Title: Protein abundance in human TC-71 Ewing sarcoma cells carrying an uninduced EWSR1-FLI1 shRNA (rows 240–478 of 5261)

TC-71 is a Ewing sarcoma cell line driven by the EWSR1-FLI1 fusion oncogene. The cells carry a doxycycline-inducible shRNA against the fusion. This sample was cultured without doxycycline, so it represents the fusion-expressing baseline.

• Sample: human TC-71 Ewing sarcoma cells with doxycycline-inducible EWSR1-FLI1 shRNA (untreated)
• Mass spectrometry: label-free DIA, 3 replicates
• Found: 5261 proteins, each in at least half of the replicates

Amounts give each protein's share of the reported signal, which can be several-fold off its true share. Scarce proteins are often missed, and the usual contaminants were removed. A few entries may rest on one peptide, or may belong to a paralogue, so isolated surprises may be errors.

240. RPL10A – Large ribosomal subunit protein uL1 [P62906] — 0.082%
241. MCM7 – DNA replication licensing factor MCM7 [P33993] — 0.082%
242. RRBP1 – Ribosome-binding protein 1 [Q9P2E9] — 0.081%
243. VPS13A – Intermembrane lipid transfer protein VPS13A [Q96RL7] — 0.081%
244. G3BP1 – Ras GTPase-activating protein-binding protein 1 [Q13283] — 0.081%
245. PSMA1 – Proteasome subunit alpha type-1 [P25786] — 0.081%
246. ACO2 – Aconitate hydratase, mitochondrial [Q99798] — 0.081%
247. RPL10 – Large ribosomal subunit protein uL16 [P27635] — 0.08%
248. RPL31 – Large ribosomal subunit protein eL31 [P62899] — 0.08%
249. HNRNPA3 – Heterogeneous nuclear ribonucleoprotein A3 [P51991] — 0.08%
250. MAPRE1 – Microtubule-associated protein RP/EB family member 1 [Q15691] — 0.079%
251. PPA1 – Inorganic pyrophosphatase [Q15181] — 0.079%
252. RPL19 – Large ribosomal subunit protein eL19 [P84098] — 0.078%
253. IQGAP1 – Ras GTPase-activating-like protein IQGAP1 [P46940] — 0.077%
254. IARS1 – Isoleucine--tRNA ligase, cytoplasmic [P41252] — 0.076%
255. YARS1 – Tyrosine--tRNA ligase, cytoplasmic [P54577] — 0.076%
256. LRRC59 – Leucine-rich repeat-containing protein 59 [Q96AG4] — 0.075%
257. LARS1 – Leucine--tRNA ligase, cytoplasmic [Q9P2J5] — 0.075%
258. YWHAB – 14-3-3 protein beta/alpha [P31946] — 0.075%
259. LMNB1 – Lamin-B1 [P20700] — 0.075%
260. ABCE1 – ATP-binding cassette sub-family E member 1 [P61221] — 0.075%
261. PRKCSH – Glucosidase 2 subunit beta [P14314] — 0.075%
262. HMGB1 – High mobility group protein B1 [P09429] — 0.075%
263. SHMT2 – Serine hydroxymethyltransferase, mitochondrial [P34897] — 0.074%
264. PABPC1 – Polyadenylate-binding protein 1 [P11940] — 0.074%
265. CLIP2 – CAP-Gly domain-containing linker protein 2 [Q9UDT6] — 0.074%
266. HSP90AB2P – Putative heat shock protein HSP 90-beta 2 [Q58FF8] — 0.074%
267. CAPRIN1 – Caprin-1 [Q14444] — 0.073%
268. SF3B2 – Splicing factor 3B subunit 2 [Q13435] — 0.073%
269. EEF1A1 – Elongation factor 1-alpha 1 [P68104] — 0.073%
270. KHSRP – Far upstream element-binding protein 2 [Q92945] — 0.073%
271. ACTN4 – Alpha-actinin-4 [O43707] — 0.073%
272. SGF29 – SAGA-associated factor 29 [Q96ES7] — 0.073%
273. APEX1 – DNA repair nuclease/redox regulator APEX1 [P27695] — 0.073%
274. NRDC – Nardilysin [O43847] — 0.073%
275. CSDE1 – Cold shock domain-containing protein E1 [O75534] — 0.072%
276. MCM2 – DNA replication licensing factor MCM2 [P49736] — 0.072%
277. DDB1 – DNA damage-binding protein 1 [Q16531] — 0.072%
278. RPL13A – Large ribosomal subunit protein uL13 [P40429] — 0.072%
279. SNRPD2 – Small nuclear ribonucleoprotein Sm D2 [P62316] — 0.072%
280. PFAS – Phosphoribosylformylglycinamidine synthase [O15067] — 0.071%
281. TOP1 – DNA topoisomerase 1 [P11387] — 0.071%
282. HMGCS1 – Hydroxymethylglutaryl-CoA synthase, cytoplasmic [Q01581] — 0.071%
283. TUBB4B – Tubulin beta-4B chain [P68371] — 0.071%
284. EEF1D – Elongation factor 1-delta [P29692] — 0.07%
285. IMPDH2 – Inosine-5'-monophosphate dehydrogenase 2 [P12268] — 0.07%
286. ARHGDIA – Rho GDP-dissociation inhibitor 1 [P52565] — 0.07%
287. GARS1 – Glycine--tRNA ligase [P41250] — 0.07%
288. ITGA6 – Integrin alpha-6 [P23229] — 0.07%
289. PFKP – ATP-dependent 6-phosphofructokinase, platelet type [Q01813] — 0.07%
290. PTGES3 – Prostaglandin E synthase 3 [Q15185] — 0.07%
291. TNPO1 – Transportin-1 [Q92973] — 0.07%
292. PRDX3 – Thioredoxin-dependent peroxide reductase, mitochondrial [P30048] — 0.069%
293. ANXA6 – Annexin A6 [P08133] — 0.069%
294. PSMD2 – 26S proteasome non-ATPase regulatory subunit 2 [Q13200] — 0.069%
295. CAP1 – Adenylyl cyclase-associated protein 1 [Q01518] — 0.069%
296. EIF4A3 – Eukaryotic initiation factor 4A-III [P38919] — 0.068%
297. YWHAG – 14-3-3 protein gamma [P61981] — 0.068%
298. HYOU1 – Hypoxia up-regulated protein 1 [Q9Y4L1] — 0.068%
299. CFL1 – Cofilin-1 [P23528] — 0.067%
300. HNRNPA1 – Heterogeneous nuclear ribonucleoprotein A1 [P09651] — 0.067%
301. SSRP1 – FACT complex subunit SSRP1 [Q08945] — 0.067%
302. EXOSC3 – Exosome complex component RRP40 [Q9NQT5] — 0.067%
303. EIF4G2 – Eukaryotic translation initiation factor 4 gamma 2 [P78344] — 0.067%
304. COPA – Coatomer subunit alpha [P53621] — 0.066%
305. MYBBP1A – Myb-binding protein 1A [Q9BQG0] — 0.066%
306. PHB2 – Prohibitin-2 [Q99623] — 0.066%
307. BTF3 – Transcription factor BTF3 [P20290] — 0.066%
308. VARS1 – Valine--tRNA ligase [P26640] — 0.066%
309. SORD – Sorbitol dehydrogenase [Q00796] — 0.065%
310. NUDC – Nuclear migration protein nudC [Q9Y266] — 0.065%
311. IPO7 – Importin-7 [O95373] — 0.065%
312. TFRC – Transferrin receptor protein 1 [P02786] — 0.065%
313. CLIC1 – Chloride intracellular channel protein 1 [O00299] — 0.064%
314. PSAT1 – Phosphoserine aminotransferase [Q9Y617] — 0.064%
315. EIF2S1 – Eukaryotic translation initiation factor 2 subunit 1 [P05198] — 0.064%
316. SMC1A – Structural maintenance of chromosomes protein 1A [Q14683] — 0.064%
317. CAND1 – Cullin-associated NEDD8-dissociated protein 1 [Q86VP6] — 0.063%
318. ANXA1 – Annexin A1 [P04083] — 0.063%
319. RPN2 – Dolichyl-diphosphooligosaccharide--protein glycosyltransferase subunit 2 [P04844] — 0.063%
320. PPP2R1A – Serine/threonine-protein phosphatase 2A 65 kDa regulatory subunit A alpha isoform [P30153] — 0.063%
321. GFM1 – Elongation factor G, mitochondrial [Q96RP9] — 0.063%
322. MCM4 – DNA replication licensing factor MCM4 [P33991] — 0.063%
323. RPL36 – Large ribosomal subunit protein eL36 [Q9Y3U8] — 0.063%
324. RSL1D1 – Ribosomal L1 domain-containing protein 1 [O76021] — 0.062%
325. LMAN1 – Protein ERGIC-53 [P49257] — 0.062%
326. RUVBL1 – RuvB-like 1 [Q9Y265] — 0.062%
327. CRIP2 – Cysteine-rich protein 2 [P52943] — 0.062%
328. MRPL16 – Large ribosomal subunit protein uL16m [Q9NX20] — 0.062%
329. SPTAN1 – Spectrin alpha chain, non-erythrocytic 1 [Q13813] — 0.062%
330. DDX1 – ATP-dependent RNA helicase DDX1 [Q92499] — 0.062%
331. ISYNA1 – Inositol-3-phosphate synthase 1 [Q9NPH2] — 0.061%
332. PHB1 – Prohibitin 1 [P35232] — 0.061%
333. PSMC3 – 26S proteasome regulatory subunit 6A [P17980] — 0.061%
334. MARS1 – Methionine--tRNA ligase, cytoplasmic [P56192] — 0.061%
335. ACAT2 – Acetyl-CoA acetyltransferase, cytosolic [Q9BWD1] — 0.061%
336. RUVBL2 – RuvB-like 2 [Q9Y230] — 0.061%
337. TALDO1 – Transaldolase [P37837] — 0.06%
338. NAT10 – RNA cytidine acetyltransferase [Q9H0A0] — 0.06%
339. EIF5A – Eukaryotic translation initiation factor 5A-1 [P63241] — 0.06%
340. EFTUD2 – 116 kDa U5 small nuclear ribonucleoprotein component [Q15029] — 0.06%
341. DDX17 – Probable ATP-dependent RNA helicase DDX17 [Q92841] — 0.06%
342. MCM6 – DNA replication licensing factor MCM6 [Q14566] — 0.06%
343. SUGT1 – Protein SGT1 homolog [Q9Y2Z0] — 0.06%
344. RARS1 – Arginine--tRNA ligase, cytoplasmic [P54136] — 0.06%
345. HMGB3 – High mobility group protein B3 [O15347] — 0.06%
346. RBM46 – Probable RNA-binding protein 46 [Q8TBY0] — 0.06%
347. EEF1B2 – Elongation factor 1-beta [P24534] — 0.059%
348. FAM98B – Protein FAM98B [Q52LJ0] — 0.059%
349. TARS1 – Threonine--tRNA ligase 1, cytoplasmic [P26639] — 0.059%
350. PSMC6 – 26S proteasome regulatory subunit 10B [P62333] — 0.059%
351. ANXA2 – Annexin A2 [P07355] — 0.058%
352. CACYBP – Calcyclin-binding protein [Q9HB71] — 0.058%
353. H3C15 – Histone H3.2 [Q71DI3] — 0.058%
354. RNH1 – Ribonuclease inhibitor [P13489] — 0.058%
355. RPS10 – Small ribosomal subunit protein eS10 [P46783] — 0.058%
356. TPP2 – Tripeptidyl-peptidase 2 [P29144] — 0.058%
357. RPL32 – Large ribosomal subunit protein eL32 [P62910] — 0.058%
358. RTN4 – Reticulon-4 [Q9NQC3] — 0.057%
359. C1QBP – Complement component 1 Q subcomponent-binding protein, mitochondrial [Q07021] — 0.057%
360. SNRPD3 – Small nuclear ribonucleoprotein Sm D3 [P62318] — 0.057%
361. ESYT1 – Extended synaptotagmin-1 [Q9BSJ8] — 0.057%
362. H3C1 – Histone H3.1 [P68431] — 0.057%
363. PDCD6IP – Programmed cell death 6-interacting protein [Q8WUM4] — 0.056%
364. SF3A1 – Splicing factor 3A subunit 1 [Q15459] — 0.056%
365. CLIC4 – Chloride intracellular channel protein 4 [Q9Y696] — 0.056%
366. UGGT1 – UDP-glucose:glycoprotein glucosyltransferase 1 [Q9NYU2] — 0.056%
367. SET – Protein SET [Q01105] — 0.056%
368. EIF2S2 – Eukaryotic translation initiation factor 2 subunit 2 [P20042] — 0.056%
369. TRIM4 – E3 ubiquitin-protein ligase TRIM4 [Q9C037] — 0.056%
370. EIF3E – Eukaryotic translation initiation factor 3 subunit E [P60228] — 0.056%
371. TUBB6 – Tubulin beta-6 chain [Q9BUF5] — 0.056%
372. FARSB – Phenylalanine--tRNA ligase beta subunit [Q9NSD9] — 0.056%
373. CALM1 – Calmodulin [P62158] — 0.055%
374. RPS20 – Small ribosomal subunit protein uS10 [P60866] — 0.055%
375. CTPS1 – CTP synthase 1 [P17812] — 0.055%
376. TUBB3 – Tubulin beta-3 chain [Q13509] — 0.055%
377. WARS1 – Tryptophan--tRNA ligase, cytoplasmic [P23381] — 0.055%
378. OTUD6B – Deubiquitinase OTUD6B [Q8N6M0] — 0.055%
379. SLC25A3 – Solute carrier family 25 member 3 [Q00325] — 0.054%
380. SEPTIN9 – Septin-9 [Q9UHD8] — 0.054%
381. BASP1 – Brain acid soluble protein 1 [P80723] — 0.054%
382. PSMD1 – 26S proteasome non-ATPase regulatory subunit 1 [Q99460] — 0.054%
383. TUBA1C – Tubulin alpha-1C chain [Q9BQE3] — 0.053%
384. PSMC2 – 26S proteasome regulatory subunit 7 [P35998] — 0.053%
385. RCC1 – Regulator of chromosome condensation [P18754] — 0.053%
386. PSMA2 – Proteasome subunit alpha type-2 [P25787] — 0.053%
387. VDAC3 – Non-selective voltage-gated ion channel VDAC3 [Q9Y277] — 0.053%
388. LMNA – Prelamin-A/C [P02545] — 0.053%
389. KARS1 – Lysine--tRNA ligase [Q15046] — 0.053%
390. NOP56 – Nucleolar protein 56 [O00567] — 0.053%
391. YBX3 – Y-box-binding protein 3 [P16989] — 0.053%
392. RPL35A – Large ribosomal subunit protein eL33 [P18077] — 0.053%
393. HMGB2 – High mobility group protein B2 [P26583] — 0.053%
394. EIF3D – Eukaryotic translation initiation factor 3 subunit D [O15371] — 0.052%
395. DNAJA1 – DnaJ homolog subfamily A member 1 [P31689] — 0.052%
396. RPL28 – Large ribosomal subunit protein eL28 [P46779] — 0.051%
397. H3-3A – Histone H3.3 [P84243] — 0.051%
398. CD99 – CD99 antigen [P14209] — 0.051%
399. ATP1A1 – Sodium/potassium-transporting ATPase subunit alpha-1 [P05023] — 0.051%
400. RPL21 – Large ribosomal subunit protein eL21 [P46778] — 0.051%
401. COPB2 – Coatomer subunit beta' [P35606] — 0.051%
402. CAPZB – F-actin-capping protein subunit beta [P47756] — 0.051%
403. FBL – rRNA 2'-O-methyltransferase fibrillarin [P22087] — 0.051%
404. EPB41 – Protein 4.1 [P11171] — 0.05%
405. USP14 – Ubiquitin carboxyl-terminal hydrolase 14 [P54578] — 0.05%
406. RRM1 – Ribonucleoside-diphosphate reductase large subunit [P23921] — 0.05%
407. HNRNPH1 – Heterogeneous nuclear ribonucleoprotein H [P31943] — 0.05%
408. LONP1 – Lon protease homolog, mitochondrial [P36776] — 0.05%
409. KHDRBS1 – KH domain-containing, RNA-binding, signal transduction-associated protein 1 [Q07666] — 0.05%
410. FYN – Tyrosine-protein kinase Fyn [P06241] — 0.05%
411. COPB1 – Coatomer subunit beta [P53618] — 0.049%
412. EIF2A – Eukaryotic translation initiation factor 2A [Q9BY44] — 0.049%
413. CHRD – Chordin [Q9H2X0] — 0.049%
414. PSMB1 – Proteasome subunit beta type-1 [P20618] — 0.049%
415. ENO2 – Gamma-enolase [P09104] — 0.049%
416. CCAR2 – Cell cycle and apoptosis regulator protein 2 [Q8N163] — 0.049%
417. SMC4 – Structural maintenance of chromosomes protein 4 [Q9NTJ3] — 0.049%
418. IDH1 – Isocitrate dehydrogenase [NADP] cytoplasmic [O75874] — 0.049%
419. FEN1 – Flap endonuclease 1 [P39748] — 0.048%
420. EIF5B – Eukaryotic translation initiation factor 5B [O60841] — 0.048%
421. OLA1 – Obg-like ATPase 1 [Q9NTK5] — 0.048%
422. RPL29 – Large ribosomal subunit protein eL29 [P47914] — 0.048%
423. NSUN2 – RNA cytosine C(5)-methyltransferase NSUN2 [Q08J23] — 0.048%
424. RPL35 – Large ribosomal subunit protein uL29 [P42766] — 0.048%
425. IMMT – MICOS complex subunit MIC60 [Q16891] — 0.048%
426. RPA1 – Replication protein A 70 kDa DNA-binding subunit [P27694] — 0.048%
427. PRMT5 – Protein arginine N-methyltransferase 5 [O14744] — 0.047%
428. ACTR2 – Actin-related protein 2 [P61160] — 0.047%
429. AHSA1 – Activator of 90 kDa heat shock protein ATPase homolog 1 [O95433] — 0.047%
430. SERPINH1 – Serpin H1 [P50454] — 0.047%
431. NOP58 – Nucleolar protein 58 [Q9Y2X3] — 0.047%
432. DDOST – Dolichyl-diphosphooligosaccharide--protein glycosyltransferase 48 kDa subunit [P39656] — 0.047%
433. SRRT – Serrate RNA effector molecule homolog [Q9BXP5] — 0.046%
434. NUMA1 – Nuclear mitotic apparatus protein 1 [Q14980] — 0.046%
435. GTF3C4 – General transcription factor 3C polypeptide 4 [Q9UKN8] — 0.046%
436. ALDH7A1 – Alpha-aminoadipic semialdehyde dehydrogenase [P49419] — 0.046%
437. SART3 – Spliceosome associated factor 3, U4/U6 recycling protein [Q15020] — 0.046%
438. PUF60 – Poly(U)-binding-splicing factor PUF60 [Q9UHX1] — 0.046%
439. RANBP1 – Ran-specific GTPase-activating protein [P43487] — 0.046%
440. THRAP3 – Thyroid hormone receptor-associated protein 3 [Q9Y2W1] — 0.046%
441. MDN1 – Midasin [Q9NU22] — 0.046%
442. DDX6 – Probable ATP-dependent RNA helicase DDX6 [P26196] — 0.046%
443. MYH10 – Myosin-10 [P35580] — 0.046%
444. RPLP1 – Large ribosomal subunit protein P1 [P05386] — 0.046%
445. CDC5L – Cell division cycle 5-like protein [Q99459] — 0.045%
446. SRSF7 – Serine/arginine-rich splicing factor 7 [Q16629] — 0.045%
447. RPL24 – Large ribosomal subunit protein eL24 [P83731] — 0.045%
448. UCHL1 – Ubiquitin carboxyl-terminal hydrolase isozyme L1 [P09936] — 0.045%
449. GSTO1 – Glutathione S-transferase omega-1 [P78417] — 0.045%
450. MAPT – Microtubule-associated protein tau [P10636] — 0.045%
451. RBBP4 – Histone-binding protein RBBP4 [Q09028] — 0.045%
452. ITGB2 – Integrin beta-2 [P05107] — 0.045%
453. ACTR3 – Actin-related protein 3 [P61158] — 0.045%
454. DDX39B – Spliceosome RNA helicase DDX39B [Q13838] — 0.045%
455. PDCD11 – Protein RRP5 homolog [Q14690] — 0.045%
456. UBR4 – E3 ubiquitin-protein ligase UBR4 [Q5T4S7] — 0.044%
457. NUP205 – Nuclear pore complex protein Nup205 [Q92621] — 0.044%
458. VCL – Vinculin [P18206] — 0.044%
459. BSG – Basigin [P35613] — 0.044%
460. PREX1 – Phosphatidylinositol 3,4,5-trisphosphate-dependent Rac exchanger 1 protein [Q8TCU6] — 0.044%
461. PNP – Purine nucleoside phosphorylase [P00491] — 0.044%
462. XRN2 – 5'-3' exoribonuclease 2 [Q9H0D6] — 0.044%
463. EIF3G – Eukaryotic translation initiation factor 3 subunit G [O75821] — 0.044%
464. CAPZA1 – F-actin-capping protein subunit alpha-1 [P52907] — 0.044%
465. FDPS – Farnesyl pyrophosphate synthase [P14324] — 0.044%
466. NUDCD1 – NudC domain-containing protein 1 [Q96RS6] — 0.044%
467. STRAP – Serine-threonine kinase receptor-associated protein [Q9Y3F4] — 0.043%
468. CDK1 – Cyclin-dependent kinase 1 [P06493] — 0.043%
469. STAU1 – Double-stranded RNA-binding protein Staufen homolog 1 [O95793] — 0.043%
470. HADHB – Trifunctional enzyme subunit beta, mitochondrial [P55084] — 0.043%
471. SLC25A4 – ADP/ATP translocase 1 [P12235] — 0.043%
472. RTCB – RNA-splicing ligase RtcB homolog [Q9Y3I0] — 0.043%
473. TPR – Nucleoprotein TPR [P12270] — 0.043%
474. PGM1 – Phosphoglucomutase-1 [P36871] — 0.043%
475. STOML2 – Stomatin-like protein 2, mitochondrial [Q9UJZ1] — 0.043%
476. MAGEE1 – Melanoma-associated antigen E1 [Q9HCI5] — 0.043%
477. PARK7 – Parkinson disease protein 7 [Q99497] — 0.043%
478. RAB7A – Ras-related protein Rab-7a [P51149] — 0.042%